Xenopus tropicalis eif4b, Eukaryotic translation initiation factor 4B

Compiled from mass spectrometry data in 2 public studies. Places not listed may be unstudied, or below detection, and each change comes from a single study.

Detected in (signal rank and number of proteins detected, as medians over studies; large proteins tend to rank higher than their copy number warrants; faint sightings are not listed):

- toe tip — rank 770 of 2300 (1 study)
- toe tip with claw — rank 910 of 2100 (1 study)
- back skin — rank 1100 of 2100 (1 study)
- embryo — rank 1200 of 1900 (1 study)